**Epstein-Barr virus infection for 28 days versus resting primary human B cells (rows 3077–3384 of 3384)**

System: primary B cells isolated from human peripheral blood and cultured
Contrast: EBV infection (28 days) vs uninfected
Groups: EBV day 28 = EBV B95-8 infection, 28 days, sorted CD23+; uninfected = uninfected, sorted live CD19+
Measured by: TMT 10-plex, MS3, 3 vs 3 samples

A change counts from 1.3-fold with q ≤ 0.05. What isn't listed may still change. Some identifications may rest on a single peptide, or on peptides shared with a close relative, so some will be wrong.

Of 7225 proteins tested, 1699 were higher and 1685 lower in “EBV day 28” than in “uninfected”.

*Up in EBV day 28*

| gene | name | fold | same direction in |
| --- | --- | --- | --- |
| SMARCAD1 | SWI/SNF-related matrix-associated actin-dependent regulator of chromatin subfamily A containing DEAD/H box 1 | 1.4× | 3/3 |
| UTP4 | U3 small nucleolar RNA-associated protein 4 homolog | 1.4× | 3/3 |
| FXR1 | RNA-binding protein FXR1 | 1.4× | 3/3 |
| MIA3 | Transport and Golgi organization protein 1 homolog | 1.4× | 3/3 |
| NIT2 | Omega-amidase NIT2 | 1.4× | 3/3 |
| TAP2 | Antigen peptide transporter 2 | 1.4× | 3/3 |
| CMPK1 | UMP-CMP kinase | 1.4× | 3/3 |
| COPS7A | COP9 signalosome complex subunit 7a | 1.4× | 3/3 |
| TOP1 | DNA topoisomerase 1 | 1.4× | 3/3 |
| CCDC124 | Coiled-coil domain-containing protein 124 | 1.4× | 3/3 |
| RPL36A | Large ribosomal subunit protein eL42 | 1.4× | 3/3 |
| DIS3L2 | DIS3-like exonuclease 2 | 1.4× | 3/3 |
| MOSPD2 | Motile sperm domain-containing protein 2 | 1.4× | 3/3 |
| GNPAT | Dihydroxyacetone phosphate acyltransferase | 1.4× | 3/3 |
| DDX20 | Probable ATP-dependent RNA helicase DDX20 | 1.4× | 3/3 |
| EEF1A2 | Elongation factor 1-alpha 2 | 1.4× | 3/3 |
| EIF2B2 | Translation initiation factor eIF2B subunit beta | 1.4× | 3/3 |
| MYDGF | Myeloid-derived growth factor | 1.4× | 3/3 |
| RRP1 | Ribosomal RNA processing protein 1 homolog A | 1.4× | 3/3 |
| TBRG4 | FAST kinase domain-containing protein 4 | 1.4× | 3/3 |
| ACAT2 | Acetyl-CoA acetyltransferase, cytosolic | 1.4× | 3/3 |
| RNF114 | E3 ubiquitin-protein ligase RNF114 | 1.4× | 3/3 |
| RPL13 | Large ribosomal subunit protein eL13 | 1.4× | 3/3 |
| BOP1 | Ribosome biogenesis protein BOP1 | 1.4× | 3/3 |
| NAP1L1 | Nucleosome assembly protein 1-like 1 | 1.4× | 3/3 |
| CDC23 | Cell division cycle protein 23 homolog | 1.4× | 3/3 |
| DNAJA1 | DnaJ homolog subfamily A member 1 | 1.4× | 3/3 |
| NOL6 | Nucleolar protein 6 | 1.4× | 3/3 |
| ANKLE2 | Ankyrin repeat and LEM domain-containing protein 2 | 1.4× | 3/3 |
| IMPDH2 | Inosine-5'-monophosphate dehydrogenase 2 | 1.4× | 3/3 |
| LXN | Latexin | 1.4× | 3/3 |
| RPS18 | Small ribosomal subunit protein uS13 | 1.4× | 3/3 |
| GOT1 | Aspartate aminotransferase, cytoplasmic | 1.4× | 3/3 |
| YWHAH | 14-3-3 protein eta | 1.4× | 3/3 |
| PSMA2 | Proteasome subunit alpha type-2 | 1.4× | 3/3 |
| THUMPD2 | U6 snRNA (guanine-N(2))-methyltransferase THUMPD2 | 1.4× | 3/3 |
| GOLGB1 | Golgin subfamily B member 1 | 1.4× | 3/3 |
| ITGB1 | Integrin beta-1 | 1.4× | 3/3 |
| NCOR2 | Nuclear receptor corepressor 2 | 1.4× | 3/3 |
| TDRD7 | Tudor domain-containing protein 7 | 1.4× | 3/3 |
| TNIP1 | TNFAIP3-interacting protein 1 | 1.4× | 3/3 |
| UBE4B | Ubiquitin conjugation factor E4 B | 1.4× | 3/3 |
| STUB1 | E3 ubiquitin-protein ligase CHIP | 1.4× | 3/3 |
| BTAF1 | TATA-binding protein-associated factor 172 | 1.4× | 3/3 |
| KLC1 | Kinesin light chain 1 | 1.4× | 3/3 |
| GSPT1 | Eukaryotic peptide chain release factor GTP-binding subunit ERF3A | 1.4× | 3/3 |
| PGP | Glycerol-3-phosphate phosphatase | 1.4× | 3/3 |
| NUDT9 | ADP-ribose pyrophosphatase, mitochondrial | 1.4× | 3/3 |
| MAP7D3 | MAP7 domain-containing protein 3 | 1.4× | 3/3 |
| KIF5B | Kinesin-1 heavy chain | 1.4× | 3/3 |
| AUP1 | Lipid droplet-regulating VLDL assembly factor AUP1 | 1.4× | 3/3 |
| STAT3 | Signal transducer and activator of transcription 3 | 1.4× | 3/3 |
| PSMA5 | Proteasome subunit alpha type-5 | 1.4× | 3/3 |
| RPN2 | Dolichyl-diphosphooligosaccharide--protein glycosyltransferase subunit 2 | 1.4× | 3/3 |
| RPS11 | Small ribosomal subunit protein uS17 | 1.4× | 3/3 |
| CELF1 | CUGBP Elav-like family member 1 | 1.4× | 3/3 |
| NOP14 | Nucleolar protein 14 | 1.4× | 3/3 |
| PSMC5 | 26S proteasome regulatory subunit 8 | 1.4× | 3/3 |
| ZW10 | Centromere/kinetochore protein zw10 homolog | 1.4× | 3/3 |
| PSMD11 | 26S proteasome non-ATPase regulatory subunit 11 | 1.4× | 3/3 |
| RPL18 | Large ribosomal subunit protein eL18 | 1.4× | 3/3 |
| ANAPC1 | Anaphase-promoting complex subunit 1 | 1.4× | 3/3 |
| RPL6 | Large ribosomal subunit protein eL6 | 1.4× | 3/3 |
| TARS2 | Threonine--tRNA ligase, mitochondrial | 1.4× | 3/3 |
| DDX52 | Probable ATP-dependent RNA helicase DDX52 | 1.4× | 3/3 |
| BTF3 | Transcription factor BTF3 | 1.4× | 3/3 |
| DDX3X | ATP-dependent RNA helicase DDX3X | 1.4× | 3/3 |
| GSS | Glutathione synthetase | 1.4× | 3/3 |
| NVL | Nuclear valosin-containing protein-like | 1.4× | 3/3 |
| RPL32 | Large ribosomal subunit protein eL32 | 1.4× | 3/3 |
| NEPRO | Nucleolus and neural progenitor protein | 1.4× | 3/3 |
| UBE2K | Ubiquitin-conjugating enzyme E2 K | 1.4× | 3/3 |
| USP10 | Ubiquitin carboxyl-terminal hydrolase 10 | 1.4× | 3/3 |
| RPL10A | Large ribosomal subunit protein uL1 | 1.4× | 3/3 |
| FOXK2 | Forkhead box protein K2 | 1.4× | 3/3 |
| USP33 | Ubiquitin carboxyl-terminal hydrolase 33 | 1.4× | 3/3 |
| PSMD7 | 26S proteasome non-ATPase regulatory subunit 7 | 1.4× | 3/3 |
| JUNB | Transcription factor JunB | 1.4× | 3/3 |
| SH3KBP1 | SH3 domain-containing kinase-binding protein 1 | 1.4× | 3/3 |
| TMED10 | Transmembrane emp24 domain-containing protein 10 | 1.4× | 3/3 |
| DDX50 | ATP-dependent RNA helicase DDX50 | 1.4× | 3/3 |
| EEF1E1 | Eukaryotic translation elongation factor 1 epsilon-1 | 1.4× | 3/3 |
| MYO5A | Unconventional myosin-Va | 1.4× | 3/3 |
| TACC1 | Transforming acidic coiled-coil-containing protein 1 | 1.4× | 3/3 |
| ARFGAP3 | ADP-ribosylation factor GTPase-activating protein 3 | 1.4× | 3/3 |
| GORASP2 | Golgi reassembly-stacking protein 2 | 1.4× | 3/3 |
| VIPAS39 | Spermatogenesis-defective protein 39 homolog | 1.4× | 3/3 |
| MTX1 | Metaxin-1 | 1.4× | 3/3 |
| CCT7 | T-complex protein 1 subunit eta | 1.4× | 3/3 |
| CCT6A | T-complex protein 1 subunit zeta | 1.4× | 3/3 |
| ZCCHC9 | Zinc finger CCHC domain-containing protein 9 | 1.4× | 3/3 |
| HLA-A | HLA class I histocompatibility antigen, A alpha chain | 1.4× | 3/3 |
| RPL36 | Large ribosomal subunit protein eL36 | 1.4× | 3/3 |
| HMOX2 | Heme oxygenase 2 | 1.4× | 3/3 |
| RPL31 | Large ribosomal subunit protein eL31 | 1.4× | 3/3 |
| HLA-B | HLA class I histocompatibility antigen, B alpha chain | 1.4× | 3/3 |
| NOC2L | Nucleolar complex protein 2 homolog | 1.4× | 3/3 |
| RPL26 | Large ribosomal subunit protein uL24 | 1.4× | 3/3 |
| HNRNPAB | Heterogeneous nuclear ribonucleoprotein A/B | 1.4× | 3/3 |
| RPL3 | Large ribosomal subunit protein uL3 | 1.4× | 3/3 |
| MRRF | Ribosome-recycling factor, mitochondrial | 1.4× | 3/3 |
| IRF5 | Interferon regulatory factor 5 | 1.4× | 3/3 |
| SPAG9 | C-Jun-amino-terminal kinase-interacting protein 4 | 1.4× | 3/3 |
| PPAN | Suppressor of SWI4 1 homolog | 1.4× | 3/3 |
| PSME3IP1 | PSME3-interacting protein | 1.4× | 3/3 |
| RPL17 | Large ribosomal subunit protein uL22 | 1.4× | 3/3 |
| RPLP0 | Large ribosomal subunit protein uL10 | 1.3× | 3/3 |
| LARS1 | Leucine--tRNA ligase, cytoplasmic | 1.3× | 3/3 |
| WDR43 | WD repeat-containing protein 43 | 1.3× | 3/3 |
| USP4 | Ubiquitin carboxyl-terminal hydrolase 4 | 1.3× | 3/3 |
| CORO1B | Coronin-1B | 1.3× | 3/3 |
| PSMD1 | 26S proteasome non-ATPase regulatory subunit 1 | 1.3× | 3/3 |
| ELL | RNA polymerase II elongation factor ELL | 1.3× | 3/3 |
| GOLGA5 | Golgin subfamily A member 5 | 1.3× | 3/3 |
| PSME2 | Proteasome activator complex subunit 2 | 1.3× | 3/3 |
| RPS23 | Small ribosomal subunit protein uS12 | 1.3× | 3/3 |
| IMPDH1 | Inosine-5'-monophosphate dehydrogenase 1 | 1.3× | 3/3 |
| RPL35A | Large ribosomal subunit protein eL33 | 1.3× | 3/3 |
| BYSL | Bystin | 1.3× | 3/3 |
| SHMT2 | Serine hydroxymethyltransferase, mitochondrial | 1.3× | 3/3 |
| ZNF622 | Cytoplasmic 60S subunit biogenesis factor ZNF622 | 1.3× | 3/3 |
| RPS3 | Small ribosomal subunit protein uS3 | 1.3× | 3/3 |
| PSMD2 | 26S proteasome non-ATPase regulatory subunit 2 | 1.3× | 3/3 |
| BZW1 | eIF5-mimic protein 2 | 1.3× | 3/3 |
| MRPL43 | Large ribosomal subunit protein mL43 | 1.3× | 3/3 |
| NAA10 | N-alpha-acetyltransferase 10 | 1.3× | 3/3 |
| RPL14 | Large ribosomal subunit protein eL14 | 1.3× | 3/3 |
| PABPC1 | Polyadenylate-binding protein 1 | 1.3× | 3/3 |
| INTS13 | Integrator complex subunit 13 | 1.3× | 3/3 |
| COG2 | Conserved oligomeric Golgi complex subunit 2 | 1.3× | 3/3 |
| RAC1 | Ras-related C3 botulinum toxin substrate 1 | 1.3× | 3/3 |
| TRIM56 | E3 ubiquitin-protein ligase TRIM56 | 1.3× | 3/3 |
| PSMC2 | 26S proteasome regulatory subunit 7 | 1.3× | 3/3 |
| PSMC6 | 26S proteasome regulatory subunit 10B | 1.3× | 3/3 |
| RPL23 | Large ribosomal subunit protein uL14 | 1.3× | 3/3 |
| CSRP1 | Cysteine and glycine-rich protein 1 | 1.3× | 3/3 |
| ANKHD1 | Ankyrin repeat and KH domain-containing protein 1 | 1.3× | 3/3 |
| RPL18A | Large ribosomal subunit protein eL20 | 1.3× | 3/3 |
| MAT2A | S-adenosylmethionine synthase isoform type-2 | 1.3× | 3/3 |
| RPS19 | Small ribosomal subunit protein eS19 | 1.3× | 3/3 |
| PPME1 | Protein phosphatase methylesterase 1 | 1.3× | 3/3 |
| PARN | Poly(A)-specific ribonuclease PARN | 1.3× | 3/3 |
| GAPDH | Glyceraldehyde-3-phosphate dehydrogenase | 1.3× | 3/3 |
| RPL29 | Large ribosomal subunit protein eL29 | 1.3× | 3/3 |
| ARCN1 | Coatomer subunit delta | 1.3× | 3/3 |
| WDR3 | WD repeat-containing protein 3 | 1.3× | 3/3 |
| FH | Fumarate hydratase, mitochondrial | 1.3× | 3/3 |
| PARP2 | Poly [ADP-ribose] polymerase 2 | 1.3× | 3/3 |
| UTP20 | Small subunit processome component 20 homolog | 1.3× | 3/3 |
| ADGRE5 | Adhesion G protein-coupled receptor E5 | 1.3× | 3/3 |
| RPL28 | Large ribosomal subunit protein eL28 | 1.3× | 3/3 |
| SAMHD1 | Deoxynucleoside triphosphate triphosphohydrolase SAMHD1 | 1.3× | 3/3 |
| RPS7 | Small ribosomal subunit protein eS7 | 1.3× | 3/3 |
| PSMD8 | 26S proteasome non-ATPase regulatory subunit 8 | 1.3× | 3/3 |
| NOP16 | Nucleolar protein 16 | 1.3× | 3/3 |
| EDC4 | Enhancer of mRNA-decapping protein 4 | 1.3× | 3/3 |
| RPL23A | Large ribosomal subunit protein uL23 | 1.3× | 3/3 |
| MDN1 | Midasin | 1.3× | 3/3 |
| RPL27A | Large ribosomal subunit protein uL15 | 1.3× | 3/3 |
| NOL8 | Nucleolar protein 8 | 1.3× | 3/3 |
| MLH1 | DNA mismatch repair protein Mlh1 | 1.3× | 3/3 |

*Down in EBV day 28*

| gene | protein name | fold | same direction in |
| --- | --- | --- | --- |
| HNRNPDL | Heterogeneous nuclear ribonucleoprotein D-like | 1.4× | 3/3 |
| HMGB2 | High mobility group protein B2 | 1.4× | 3/3 |
| ABT1 | Activator of basal transcription 1 | 1.4× | 3/3 |
| PRKAA1 | 5'-AMP-activated protein kinase catalytic subunit alpha-1 | 1.4× | 3/3 |
| USP28 | Ubiquitin carboxyl-terminal hydrolase 28 | 1.4× | 3/3 |
| NDUFV1 | NADH dehydrogenase [ubiquinone] flavoprotein 1, mitochondrial | 1.4× | 3/3 |
| AGO2 | Protein argonaute-2 | 1.4× | 3/3 |
| TRMT13 | tRNA:m(4)X modification enzyme TRM13 homolog | 1.4× | 3/3 |
| PRDX6 | Peroxiredoxin-6 | 1.4× | 3/3 |
| ROCK1 | Rho-associated protein kinase 1 | 1.4× | 3/3 |
| GMPR2 | GMP reductase 2 | 1.4× | 3/3 |
| SIKE1 | Suppressor of IKBKE 1 | 1.4× | 3/3 |
| OGDH | 2-oxoglutarate dehydrogenase complex component E1 | 1.4× | 3/3 |
| PRPSAP2 | Phosphoribosyl pyrophosphate synthase-associated protein 2 | 1.4× | 3/3 |
| CPSF7 | Cleavage and polyadenylation specificity factor subunit 7 | 1.4× | 3/3 |
| PPP1CA | Serine/threonine-protein phosphatase PP1-alpha catalytic subunit | 1.4× | 3/3 |
| SBDS | Ribosome maturation protein SBDS | 1.4× | 3/3 |
| ADO | 2-aminoethanethiol dioxygenase | 1.4× | 3/3 |
| ARHGAP1 | Rho GTPase-activating protein 1 | 1.4× | 3/3 |
| CBLL1 | E3 ubiquitin-protein ligase Hakai | 1.4× | 3/3 |
| THOC1 | THO complex subunit 1 | 1.4× | 3/3 |
| BLNK | B-cell linker protein | 1.4× | 3/3 |
| ILF2 | Interleukin enhancer-binding factor 2 | 1.4× | 3/3 |
| DARS2 | Aspartate--tRNA ligase, mitochondrial | 1.4× | 3/3 |
| HNRNPC | Heterogeneous nuclear ribonucleoproteins C1/C2 | 1.4× | 3/3 |
| RBM14 | RNA-binding protein 14 | 1.4× | 3/3 |
| NELFCD | Negative elongation factor C/D | 1.4× | 3/3 |
| ACTL6A | Actin-like protein 6A | 1.4× | 3/3 |
| ARPC2 | Actin-related protein 2/3 complex subunit 2 | 1.4× | 3/3 |
| NXF1 | Nuclear RNA export factor 1 | 1.4× | 3/3 |
| MEF2C | Myocyte-specific enhancer factor 2C | 1.4× | 3/3 |
| RALY | RNA-binding protein Raly | 1.4× | 3/3 |
| TMOD3 | Tropomodulin-3 | 1.4× | 3/3 |
| RICTOR | Rapamycin-insensitive companion of mTOR | 1.4× | 3/3 |
| PLIN3 | Perilipin-3 | 1.4× | 3/3 |
| VPS52 | Vacuolar protein sorting-associated protein 52 homolog | 1.4× | 3/3 |
| DDX23 | Probable ATP-dependent RNA helicase DDX23 | 1.4× | 3/3 |
| RPTOR | Regulatory-associated protein of mTOR | 1.4× | 3/3 |
| NDUFS5 | NADH dehydrogenase [ubiquinone] iron-sulfur protein 5 | 1.4× | 3/3 |
| USP39 | Ubiquitin carboxyl-terminal hydrolase 39 | 1.4× | 3/3 |
| VPS28 | Vacuolar protein sorting-associated protein 28 homolog | 1.4× | 3/3 |
| MIDEAS | Mitotic deacetylase-associated SANT domain protein | 1.4× | 3/3 |
| USP47 | Ubiquitin carboxyl-terminal hydrolase 47 | 1.4× | 3/3 |
| TSG101 | Tumor susceptibility gene 101 protein | 1.4× | 3/3 |
| RALA | Ras-related protein Ral-A | 1.4× | 3/3 |
| NECAP2 | Adaptin ear-binding coat-associated protein 2 | 1.4× | 3/3 |
| AKNA | Microtubule organization protein AKNA | 1.4× | 3/3 |
| ZNF644 | Zinc finger protein 644 | 1.4× | 3/3 |
| TRMT6 | tRNA (adenine(58)-N(1))-methyltransferase non-catalytic subunit TRM6 | 1.4× | 3/3 |
| DHX8 | ATP-dependent RNA helicase DHX8 | 1.4× | 3/3 |
| VIRMA | Protein virilizer homolog | 1.4× | 3/3 |
| STAT6 | Signal transducer and activator of transcription 6 | 1.4× | 3/3 |
| XAB2 | Pre-mRNA-splicing factor SYF1 | 1.4× | 3/3 |
| PARK7 | Parkinson disease protein 7 | 1.4× | 3/3 |
| GTF2B | Transcription initiation factor IIB | 1.4× | 3/3 |
| PSIP1 | PC4 and SFRS1-interacting protein | 1.4× | 3/3 |
| WTAP | Pre-mRNA-splicing regulator WTAP | 1.4× | 3/3 |
| TLN1 | Talin-1 | 1.4× | 3/3 |
| BCAT2 | Branched-chain-amino-acid aminotransferase, mitochondrial | 1.4× | 3/3 |
| GRIPAP1 | GRIP1-associated protein 1 | 1.4× | 3/3 |
| RPA1 | Replication protein A 70 kDa DNA-binding subunit | 1.4× | 3/3 |
| IRF2 | Interferon regulatory factor 2 | 1.4× | 3/3 |
| SMC1A | Structural maintenance of chromosomes protein 1A | 1.4× | 3/3 |
| PRPF19 | Pre-mRNA-processing factor 19 | 1.4× | 3/3 |
| ELF2 | ETS-related transcription factor Elf-2 | 1.4× | 3/3 |
| MRE11 | Double-strand break repair protein MRE11 | 1.4× | 3/3 |
| UBA1 | Ubiquitin-like modifier-activating enzyme 1 | 1.4× | 3/3 |
| NARS2 | Asparaginyl-tRNA synthetase | 1.4× | 3/3 |
| TARDBP | TAR DNA-binding protein 43 | 1.4× | 3/3 |
| SNX8 | Sorting nexin-8 | 1.4× | 3/3 |
| UTP25 | U3 small nucleolar RNA-associated protein 25 homolog | 1.4× | 3/3 |
| SRRT | Serrate RNA effector molecule homolog | 1.4× | 3/3 |
| ZNF512B | Zinc finger protein 512B | 1.4× | 3/3 |
| RRAS2 | Ras-related protein R-Ras2 | 1.4× | 3/3 |
| ACLY | ATP-citrate synthase | 1.4× | 3/3 |
| JMJD1C | Probable JmjC domain-containing histone demethylation protein 2C | 1.4× | 3/3 |
| GAK | Cyclin-G-associated kinase | 1.4× | 3/3 |
| TFEB | Transcription factor EB | 1.4× | 3/3 |
| TAF15 | TATA-binding protein-associated factor 2N | 1.4× | 3/3 |
| HNRNPA3 | Heterogeneous nuclear ribonucleoprotein A3 | 1.4× | 3/3 |
| HNRNPL | Heterogeneous nuclear ribonucleoprotein L | 1.4× | 3/3 |
| MAP4K1 | Mitogen-activated protein kinase kinase kinase kinase 1 | 1.4× | 3/3 |
| TNRC6B | Trinucleotide repeat-containing gene 6B protein | 1.4× | 3/3 |
| MMAA | Methylmalonic aciduria type A protein, mitochondrial | 1.3× | 3/3 |
| UBA6 | Ubiquitin-like modifier-activating enzyme 6 | 1.3× | 3/3 |
| AIP | AH receptor-interacting protein | 1.3× | 3/3 |
| LIG3 | DNA ligase 3 | 1.3× | 3/3 |
| UBE2Z | Ubiquitin-conjugating enzyme E2 Z | 1.3× | 3/3 |
| HADHB | Trifunctional enzyme subunit beta, mitochondrial | 1.3× | 3/3 |
| HPS5 | BLOC-2 complex member HPS5 | 1.3× | 3/3 |
| PHF3 | PHD finger protein 3 | 1.3× | 3/3 |
| PAFAH1B1 | Platelet-activating factor acetylhydrolase IB subunit beta | 1.3× | 3/3 |
| UBE2N | Ubiquitin-conjugating enzyme E2 N | 1.3× | 3/3 |
| SP100 | Nuclear autoantigen Sp-100 | 1.3× | 3/3 |
| GNB1 | Guanine nucleotide-binding protein G(I)/G(S)/G(T) subunit beta-1 | 1.3× | 3/3 |
| TCERG1 | Transcription elongation regulator 1 | 1.3× | 3/3 |
| MTMR14 | Phosphatidylinositol-3,5-bisphosphate 3-phosphatase MTMR14 | 1.3× | 3/3 |
| EXOC1 | Exocyst complex component 1 | 1.3× | 3/3 |
| RNPEP | Aminopeptidase B | 1.3× | 3/3 |
| EPN1 | Epsin-1 | 1.3× | 3/3 |
| ARFGEF1 | Brefeldin A-inhibited guanine nucleotide-exchange protein 1 | 1.3× | 3/3 |
| TLN2 | Talin-2 | 1.3× | 3/3 |
| EHMT2 | Histone-lysine N-methyltransferase EHMT2 | 1.3× | 3/3 |
| HNRNPUL1 | Heterogeneous nuclear ribonucleoprotein U-like protein 1 | 1.3× | 3/3 |
| HNRNPR | Heterogeneous nuclear ribonucleoprotein R | 1.3× | 3/3 |
| TRAPPC11 | Trafficking protein particle complex subunit 11 | 1.3× | 3/3 |
| RABGEF1 | Rab5 GDP/GTP exchange factor | 1.3× | 3/3 |
| ENSA | Alpha-endosulfine | 1.3× | 3/3 |
| RIPK3 | Receptor-interacting serine/threonine-protein kinase 3 | 1.3× | 3/3 |
| COPS7B | COP9 signalosome complex subunit 7b | 1.3× | 3/3 |
| LSM6 | U6 snRNA-associated Sm-like protein LSm6 | 1.3× | 3/3 |
| TP53BP1 | TP53-binding protein 1 | 1.3× | 3/3 |
| YTHDC1 | YTH domain-containing protein 1 | 1.3× | 3/3 |
| CLTB | Clathrin light chain B | 1.3× | 3/3 |
| GPALPP1 | GPALPP motifs-containing protein 1 | 1.3× | 3/3 |
| SMAD4 | Mothers against decapentaplegic homolog 4 | 1.3× | 3/3 |
| SRSF1 | Serine/arginine-rich splicing factor 1 | 1.3× | 3/3 |
| PIP4K2A | Phosphatidylinositol 5-phosphate 4-kinase type-2 alpha | 1.3× | 3/3 |
| SNRNP200 | U5 small nuclear ribonucleoprotein 200 kDa helicase | 1.3× | 3/3 |
| RBM6 | RNA-binding protein 6 | 1.3× | 3/3 |
| SMARCD2 | SWI/SNF-related matrix-associated actin-dependent regulator of chromatin subfamily D member 2 | 1.3× | 3/3 |
| THOC5 | THO complex subunit 5 | 1.3× | 3/3 |
| PPIL4 | Peptidyl-prolyl cis-trans isomerase-like 4 | 1.3× | 3/3 |
| ZC3H4 | Zinc finger CCCH domain-containing protein 4 | 1.3× | 3/3 |
| THOC2 | THO complex subunit 2 | 1.3× | 3/3 |
| RSBN1L | Lysine-specific demethylase RSBN1L | 1.3× | 3/3 |
| AQR | RNA helicase aquarius | 1.3× | 3/3 |
| RTCB | RNA-splicing ligase RtcB homolog | 1.3× | 3/3 |
| RPA2 | Replication protein A 32 kDa subunit | 1.3× | 3/3 |
| NELFB | Negative elongation factor B | 1.3× | 3/3 |
| AHCYL2 | Adenosylhomocysteinase 3 | 1.3× | 3/3 |
| SFPQ | Splicing factor, proline- and glutamine-rich | 1.3× | 3/3 |
| SAFB2 | Scaffold attachment factor B2 | 1.3× | 3/3 |
| WBP11 | WW domain-binding protein 11 | 1.3× | 3/3 |
| PRPF3 | U4/U6 small nuclear ribonucleoprotein Prp3 | 1.3× | 3/3 |
| LIG4 | DNA ligase 4 | 1.3× | 3/3 |
| DDX1 | ATP-dependent RNA helicase DDX1 | 1.3× | 3/3 |
| PRPF8 | Pre-mRNA-processing-splicing factor 8 | 1.3× | 3/3 |
| KRR1 | KRR1 small subunit processome component homolog | 1.3× | 3/3 |
| SAFB | Scaffold attachment factor B1 | 1.3× | 3/3 |
| DHX9 | ATP-dependent RNA helicase A | 1.3× | 3/3 |
| LENG8 | Leukocyte receptor cluster member 8 | 1.3× | 3/3 |
| MAGOHB | Protein mago nashi homolog 2 | 1.3× | 3/3 |
| RANBP2 | E3 SUMO-protein ligase RanBP2 | 1.3× | 3/3 |
| MTO1 | 5-taurinomethyluridine-[tRNA] synthase subunit MTO1, mitochondrial | 1.3× | 3/3 |
| USP9X | Ubiquitin carboxyl-terminal hydrolase 9X | 1.3× | 3/3 |
| ANXA5 | Annexin A5 | 1.3× | 3/3 |